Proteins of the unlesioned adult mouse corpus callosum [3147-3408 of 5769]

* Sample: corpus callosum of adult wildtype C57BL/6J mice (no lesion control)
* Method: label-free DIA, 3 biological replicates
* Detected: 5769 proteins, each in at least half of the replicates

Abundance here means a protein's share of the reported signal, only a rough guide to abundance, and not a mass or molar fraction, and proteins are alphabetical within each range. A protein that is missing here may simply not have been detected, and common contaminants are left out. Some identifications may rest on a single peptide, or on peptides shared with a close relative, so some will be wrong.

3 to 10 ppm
* Abcb9 ABC-type oligopeptide transporter ABCB9 [Q9JJ59]
* Abcf3 ATP-binding cassette sub-family F member 3 [Q8K268]
* Abraxas2 BRISC complex subunit Abraxas 2 [Q3TCJ1]
* Acin1 Apoptotic chromatin condensation inducer in the nucleus [Q9JIX8]
* Adgrb2 Adhesion G protein-coupled receptor B2 [Q8CGM1]
* Adgrg1 Adhesion G-protein coupled receptor G1 [Q8K209]
* Agfg2 Arf-GAP domain and FG repeat-containing protein 2 [Q80WC7]
* Amdhd2 N-acetylglucosamine-6-phosphate deacetylase [Q8JZV7]
* Ankmy2 Ankyrin repeat and MYND domain-containing protein 2 [Q3TPE9]
* Anp32b Acidic leucine-rich nuclear phosphoprotein 32 family member B [Q9EST5]
* Ap1s2 AP-1 complex subunit sigma-2 [Q9DB50]
* Apba2 Amyloid-beta A4 precursor protein-binding family A member 2 [P98084]
* Apoa4 Apolipoprotein A-IV [P06728]
* Araf Serine/threonine-protein kinase A-Raf [P04627]
* Arfip1 Arfaptin-1 [G5E8V9]
* Arhgdib Rho GDP-dissociation inhibitor 2 [Q61599]
* Arih1 E3 ubiquitin-protein ligase ARIH1 [Q9Z1K5]
* Atp6ap2 Renin receptor [Q9CYN9]
* Atp8a2 Phospholipid-transporting ATPase IB [P98200]
* Bcap31 B-cell receptor-associated protein 31 [Q61335]
* Bckdhb 2-oxoisovalerate dehydrogenase subunit beta, mitochondrial [Q6P3A8]
* Bcl2l1 Bcl-2-like protein 1 [Q64373]
* C2cd4c C2 calcium-dependent domain-containing protein 4C [Q5HZI2]
* Cacnb1 Voltage-dependent L-type calcium channel subunit beta-1 [Q8R3Z5]
* Carm1 Histone-arginine methyltransferase CARM1 [Q9WVG6]
* Cc2d1a Coiled-coil and C2 domain-containing protein 1A [Q8K1A6]
* Ccdc6 Coiled-coil domain-containing protein 6 [D3YZP9]
* Cd38 ADP-ribosyl cyclase/cyclic ADP-ribose hydrolase 1 [P56528]
* Cdc42ep1 Cdc42 effector protein 1 [Q91W92]
* Cdh10 Cadherin-10 [P70408]
* Cept1 Choline/ethanolaminephosphotransferase 1 [Q8BGS7]
* Ces1c Carboxylesterase 1C [P23953]
* Cetn2 Centrin-2 [Q9R1K9]
* Chid1 Chitinase domain-containing protein 1 [Q922Q9]
* Chmp5 Charged multivesicular body protein 5 [Q9D7S9]
* Clip3 CAP-Gly domain-containing linker protein 3 [B9EHT4]
* Clpb Mitochondrial disaggregase [Q60649]
* Cmip C-Maf-inducing protein [Q9D486]
* Cnnm1 Metal transporter CNNM1 [Q0GA42]
* Commd2 COMM domain-containing protein 2 [Q8BXC6]
* Cope Coatomer subunit epsilon [O89079]
* Coq3 Ubiquinone biosynthesis O-methyltransferase, mitochondrial [Q8BMS4]
* Cpne7 Copine-7 [Q0VE82]
* Cpsf1 Cleavage and polyadenylation specificity factor subunit 1 [Q9EPU4]
* Crbn Protein cereblon [Q8C7D2]
* Creld1 Protein disulfide isomerase Creld1 [Q91XD7]
* Cryzl1 Quinone oxidoreductase-like protein 1 [Q921W4]
* Csad Cysteine sulfinic acid decarboxylase [Q9DBE0]
* Cspg4 Chondroitin sulfate proteoglycan 4 [Q8VHY0]
* Ctbp2 C-terminal-binding protein 2 [P56546]
* Ctnnbl1 Beta-catenin-like protein 1 [Q9CWL8]
* Cyp4f14 Leukotriene-B4 omega-hydroxylase 3 [Q9EP75]
* Dag1 Dystroglycan 1 [Q62165]
* Dcaf8 DDB1- and CUL4-associated factor 8 [Q8N7N5]
* Dcakd Dephospho-CoA kinase domain-containing protein [Q8BHC4]
* Ddx19a ATP-dependent RNA helicase DDX19A [Q61655]
* Desi1 Desumoylating isopeptidase 1 [Q9CQT7]
* Dguok Deoxyguanosine kinase, mitochondrial [Q9QX60]
* Diaph2 Protein diaphanous homolog 2 [O70566]
* Dmxl1 DmX-like protein 1 [Q6PNC0]
* Dnajb1 DnaJ homolog subfamily B member 1 [Q9QYJ3]
* Dock7 Dedicator of cytokinesis protein 7 [Q8R1A4]
* Dpm1 Dolichol-phosphate mannosyltransferase subunit 1 [O70152]
* Dpp8 Dipeptidyl peptidase 8 [Q80YA7]
* Eif6 Eukaryotic translation initiation factor 6 [O55135]
* Emc6 ER membrane protein complex subunit 6 [Q9CQW0]
* Emd Emerin [O08579]
* Enpp5 Ectonucleotide pyrophosphatase/phosphodiesterase family member 5 [Q9EQG7]
* Evl Ena/VASP-like protein [P70429]
* Fads2 Acyl-CoA 6-desaturase [Q9Z0R9]
* Fam171b Protein FAM171B [Q14CH0]
* Fam3c Protein FAM3C [Q91VU0]
* Fbxo3 F-box only protein 3 [Q9DC63]
* Fbxo7 F-box only protein 7 [Q3U7U3]
* Fcsk L-fucose kinase [Q7TMC8]
* Fgf1 Fibroblast growth factor 1 [P61148]
* Fntb Protein farnesyltransferase subunit beta [Q8K2I1]
* Fsd1l FSD1-like protein [Q8BYN5]
* Fundc1 FUN14 domain-containing protein 1 [Q9DB70]
* Gabarapl1 Gamma-aminobutyric acid receptor-associated protein-like 1 [Q8R3R8]
* Gabrd Gamma-aminobutyric acid receptor subunit delta [P22933]
* Gatm Glycine amidinotransferase, mitochondrial [Q9D964]
* Gba1 Lysosomal acid glucosylceramidase [P17439]
* Gcsh Glycine cleavage system H protein, mitochondrial [Q91WK5]
* Gfpt1 Glutamine--fructose-6-phosphate aminotransferase [isomerizing] 1 [P47856]
* Ggps1 Geranylgeranyl pyrophosphate synthase [Q9WTN0]
* Glrx5 Glutaredoxin-related protein 5, mitochondrial [Q80Y14]
* Gmds GDP-mannose 4,6 dehydratase [Q8K0C9]
* Gpsm1 G-protein-signaling modulator 1 [Q6IR34]
* Gpt2 Alanine aminotransferase 2 [Q8BGT5]
* Grm1 Metabotropic glutamate receptor 1 [P97772]
* Habp4 Intracellular hyaluronan-binding protein 4 [Q9JKS5]
* Hddc2 5'-deoxynucleotidase HDDC2 [Q3SXD3]
* Hectd1 E3 ubiquitin-protein ligase HECTD1 [Q69ZR2]
* Hm13 Signal peptide peptidase [Q9D8V0]
* Hnmt Histamine N-methyltransferase [Q91VF2]
* Igbp1 Immunoglobulin-binding protein 1 [Q61249]
* Ilvbl 2-hydroxyacyl-CoA lyase 2 [Q8BU33]
* Irgm1 Immunity-related GTPase family M protein 1 [Q60766]
* Itih3 Inter-alpha-trypsin inhibitor heavy chain H3 [Q61704]
* Katnb1 Katanin p80 WD40 repeat-containing subunit B1 [Q8BG40]
* Kcnd3 A-type voltage-gated potassium channel KCND3 [Q9Z0V1]
* Kcnip4 Kv channel-interacting protein 4 [Q6PHZ8]
* Kidins220 Kinase D-interacting substrate 220 [A0A1Y7VME9]
* Kif3b Kinesin-like protein KIF3B [Q61771]
* Kif5a Kinesin heavy chain isoform 5A [P33175]
* Kyat1 Kynurenine--oxoglutarate transaminase 1 [Q8BTY1]
* Lhpp Phospholysine phosphohistidine inorganic pyrophosphate phosphatase [Q9D7I5]
* Lpar1 Lysophosphatidic acid receptor 1 [P61793]
* Luzp1 Leucine zipper protein 1 [Q8R4U7]
* Lyplal1 Lysophospholipase-like protein 1 [Q3UFF7]
* Lyrm4 LYR motif-containing protein 4 [Q8K215]
* M6pr Cation-dependent mannose-6-phosphate receptor [P24668]
* Macrod1 ADP-ribose glycohydrolase MACROD1 [Q922B1]
* Man2b1 Lysosomal alpha-mannosidase [O09159]
* Manf Mesencephalic astrocyte-derived neurotrophic factor [Q9CXI5]
* Map3k5 Mitogen-activated protein kinase kinase kinase 5 [O35099]
* Mark4 MAP/microtubule affinity-regulating kinase 4 [Q8CIP4]
* Mcat Malonyl-CoA-acyl carrier protein transacylase, mitochondrial [Q8R3F5]
* Mcee Methylmalonyl-CoA epimerase, mitochondrial [Q9D1I5]
* Mesd LRP chaperone MESD [Q9ERE7]
* Micu1 Calcium uptake protein 1, mitochondrial [Q8VCX5]
* Mobp Myelin-associated oligodendrocyte basic protein [Q9D2P8]
* Mpdu1 Mannose-P-dolichol utilization defect 1 protein [Q9R0Q9]
* Mrpl17 Large ribosomal subunit protein bL17m [Q9D8P4]
* Mrpl47 Large ribosomal subunit protein uL29m [Q8K2Y7]
* Mrps22 Small ribosomal subunit protein mS22 [Q9CXW2]
* Mtatp6 ATP synthase F(0) complex subunit a [P00848]
* Mtss2 Protein MTSS 2 [Q6P9S0]
* Mug1 Murinoglobulin-1 [P28665]
* Mybbp1a Myb-binding protein 1A [Q7TPV4]
* Myo1c Unconventional myosin-Ic [Q9WTI7]
* Nat8l N-acetylaspartate synthetase [Q3UGX3]
* Ncbp1 Nuclear cap-binding protein subunit 1 [Q3UYV9]
* Ndufaf4 NADH dehydrogenase [ubiquinone] 1 alpha subcomplex assembly factor 4 [Q9D1H6]
* Nherf2 Na(+)/H(+) exchange regulatory cofactor NHE-RF2 [Q9JHL1]
* Nid2 Nidogen-2 [O88322]
* Nlgn4l Neuroligin 4-like [B0F2B4]
* Nqo2 Ribosyldihydronicotinamide dehydrogenase [quinone] [Q9JI75]
* Osbpl3 Oxysterol-binding protein-related protein 3 [Q9DBS9]
* Pacsin3 Protein kinase C and casein kinase II substrate protein 3 [Q99JB8]
* Paox Peroxisomal N(1)-acetyl-spermine/spermidine oxidase [Q8C0L6]
* Papss1 Bifunctional 3'-phosphoadenosine 5'-phosphosulfate synthase 1 [Q60967]
* Parp1 Poly [ADP-ribose] polymerase 1 [P11103]
* Pcdhgc3 Protocadherin gamma C3 [Q91XX1]
* Pcdhgc5 Pcdhgc5 protein [Q91XW9]
* Pde12 2',5'-phosphodiesterase 12 [Q3TIU4]
* Pde4a 3',5'-cyclic-AMP phosphodiesterase 4A [O89084]
* Pfdn1 Prefoldin subunit 1 [Q9CWM4]
* Pgam2 Phosphoglycerate mutase 2 [O70250]
* Phkb Phosphorylase b kinase regulatory subunit beta [Q7TSH2]
* Pigt GPI-anchor transamidase component PIGT [Q8BXQ2]
* Pigu GPI-anchor transamidase component PIGU [Q8K358]
* Pla2g15 Lysosomal phospholipase A and acyltransferase [Q8VEB4]
* Pla2g7 Platelet-activating factor acetylhydrolase [Q60963]
* Plekha5 Pleckstrin homology domain-containing, family A member 5 [E9Q6H8]
* Plekha7 Pleckstrin homology domain-containing family A member 7 [Q3UIL6]
* Plppr3 Phospholipid phosphatase-related protein type 3 [Q7TPB0]
* Ppih Peptidyl-prolyl cis-trans isomerase H [Q9D868]
* Ppp1r13b Apoptosis-stimulating of p53 protein 1 [Q62415]
* Ppp1r16a Protein phosphatase 1 regulatory subunit 16A [Q923M0]
* Ppp1r16b Protein phosphatase 1 regulatory inhibitor subunit 16B [Q8VHQ3]
* Ppp6r1 Serine/threonine-protein phosphatase 6 regulatory subunit 1 [Q7TSI3]
* Prdx4 Peroxiredoxin-4 [O08807]
* Prkag1 5'-AMP-activated protein kinase subunit gamma-1 [O54950]
* Prps2 Ribose-phosphate pyrophosphokinase 2 [Q9CS42]
* Prr36 Proline-rich 36 [E9PV26]
* Prrc1 Protein PRRC1 [Q3UPH1]
* Psmg1 Proteasome assembly chaperone 1 [Q9JK23]
* Ptp4a1 Protein tyrosine phosphatase type IVA 1 [Q63739]
* Ptpre Receptor-type tyrosine-protein phosphatase epsilon [P49446]
* Q9CYI0 Protein Njmu-R1
* Rab33b Ras-related protein Rab-33B [O35963]
* Rab8a Ras-related protein Rab-8A [P55258]
* Rabgap1l Rab GTPase-activating protein 1-like [A6H6A9]
* Rac3 Ras-related C3 botulinum toxin substrate 3 [P60764]
* Rae1 mRNA export factor [Q8C570]
* Raly RNA-binding protein Raly [Q64012]
* Rapgef1 Rap guanine nucleotide exchange factor (GEF) 1 [A0A5F8MPI9]
* Raph1 Ras association (RalGDS/AF-6) and pleckstrin homology domains 1 [F2Z3U3]
* Rasgrp1 RAS guanyl-releasing protein 1 [Q9Z1S3]
* Rbbp7 Histone-binding protein RBBP7 [Q60973]
* Rbm3 RNA-binding protein 3 [O89086]
* Reep1 Receptor expression-enhancing protein 1 [Q8BGH4]
* Reps1 RalBP1-associated Eps domain-containing protein 1 [O54916]
* Rgs17 Regulator of G-protein signaling 17 [Q9QZB0]
* Rhof Rho-related GTP-binding protein RhoF [Q8BYP3]
* Rhot2 Mitochondrial Rho GTPase 2 [Q8JZN7]
* Rmnd1 Required for meiotic nuclear division protein 1 homolog [Q8CI78]
* Rnf123 E3 ubiquitin-protein ligase RNF123 [Q5XPI3]
* Rnf126 E3 ubiquitin-protein ligase RNF126 [Q91YL2]
* Rpl35a Large ribosomal subunit protein eL33 [O55142]
* Rpl36 Large ribosomal subunit protein eL36 [P47964]
* S100a1 Protein S100-A1 [P56565]
* Sars2 Serine--tRNA ligase, mitochondrial [Q9JJL8]
* Scn1a Sodium channel protein type 1 subunit alpha [A2APX8]
* Sec61g Protein transport protein Sec61 subunit gamma [P60060]
* Serpinb9 Leukocyte elastase inhibitor [O08797]
* Serpinc1 Antithrombin-III [P32261]
* Sestd1 SEC14 domain and spectrin repeat-containing protein 1 [Q80UK0]
* Sh3kbp1 SH3 domain-containing kinase-binding protein 1 [Q8R550]
* Sipa1l2 Signal-induced proliferation-associated 1-like protein 2 [Q80TE4]
* Slc12a4 Solute carrier family 12 member 4 [Q9JIS8]
* Slc25a31 ADP/ATP translocase 4 [Q3V132]
* Smim20 Small integral membrane protein 20 [D3Z7Q2]
* Snu13 NHP2-like protein 1 [Q9D0T1]
* Spart Spartin [Q8R1X6]
* Spast Spastin [Q9QYY8]
* Spcs2 Signal peptidase complex subunit 2 [Q9CYN2]
* Srrt Serrate RNA effector molecule homolog [Q99MR6]
* Srsf5 Serine/arginine-rich splicing factor 5 [O35326]
* Stambp STAM-binding protein [Q9CQ26]
* Stat1 Signal transducer and activator of transcription 1 [P42225]
* Stx4 Syntaxin-4 [P70452]
* Suox Sulfite oxidase, mitochondrial [Q8R086]
* Svop Synaptic vesicle 2-related protein [Q8BFT9]
* Tab1 TGF-beta-activated kinase 1 and MAP3K7-binding protein 1 [Q8CF89]
* Tacc1 Transforming acidic coiled-coil-containing protein 1 [Q6Y685]
* Tbc1d13 TBC1 domain family member 13 [Q8R3D1]
* Tbc1d5 TBC1 domain family member 5 [Q80XQ2]
* Tbce Tubulin-specific chaperone E [Q8CIV8]
* Tbck TBC domain-containing protein kinase-like protein [Q8BM85]
* Tbl2 Transducin beta-like protein 2 [Q9R099]
* Tbrg4 FAST kinase domain-containing protein 4 [Q91YM4]
* Tcerg1 Transcription elongation regulator 1 [Q8CGF7]
* Thoc2 THO complex subunit 2 [B1AZI6]
* Thumpd1 THUMP domain-containing protein 1 [Q99J36]
* Tmem109 Voltage-gated monoatomic cation channel TMEM109 [Q3UBX0]
* Tmem163 Transmembrane protein 163 [Q8C996]
* Tmem9b Transmembrane protein 9B [Q9JJR8]
* Tmx1 Thioredoxin-related transmembrane protein 1 [Q8VBT0]
* Tns1 Tensin-1 [E9Q0S6]
* Tpmt Thiopurine S-methyltransferase [O55060]
* Tra2a Transformer-2 protein homolog alpha [Q6PFR5]
* Trappc10 Trafficking protein particle complex subunit 10 [Q3TLI0]
* Trappc14 Trafficking protein particle complex subunit 14 [Q3UTZ3]
* Trmt112 Multifunctional methyltransferase subunit TRM112-like protein [Q9DCG9]
* Tsnax Translin-associated protein X [Q9QZE7]
* Tspan7 Tetraspanin-7 [Q62283]
* Ttbk1 Tau-tubulin kinase 1 [Q6PCN3]
* Ttc38 Tetratricopeptide repeat protein 38 [A3KMP2]
* Ttc39c Tetratricopeptide repeat protein 39C [Q8VE09]
* Ttl Tubulin--tyrosine ligase [P38585]
* Ttr Transthyretin [P07309]
* Txndc12 Thioredoxin domain-containing protein 12 [Q9CQU0]
* U2af1 Splicing factor U2AF 35 kDa subunit [Q9D883]
* Uap1 UDP-N-acetylhexosamine pyrophosphorylase [Q91YN5]
* Ublcp1 Ubiquitin-like domain-containing CTD phosphatase 1 [Q8BGR9]
* Ubp1 Upstream-binding protein 1 [Q811S7]
* Ubxn4 UBX domain-containing protein 4 [Q8VCH8]
* Umps Uridine 5'-monophosphate synthase [P13439]
* Uqcc1 Ubiquinol-cytochrome c reductase complex assembly factor 1 [Q9CWU6]
* Usp11 Ubiquitin carboxyl-terminal hydrolase 11 [Q99K46]
* Usp47 Ubiquitin carboxyl-terminal hydrolase 47 [Q8BY87]
* Vma21 Vacuolar ATPase assembly integral membrane protein Vma21 [Q78T54]
* Vps26c Vacuolar protein sorting-associated protein 26C [O35075]
* Vps28 Vacuolar protein sorting-associated protein 28 homolog [Q9D1C8]
* Wdr11 WD repeat-containing protein 11 [Q8K1X1]
* Wdr82 WD repeat-containing protein 82 [Q8BFQ4]
* Wnk1 Serine/threonine-protein kinase WNK1 [P83741]
* Znf207 BUB3-interacting and GLEBS motif-containing protein ZNF207 [Q9JMD0]
* Zpr1 Zinc finger protein ZPR1 [Q62384]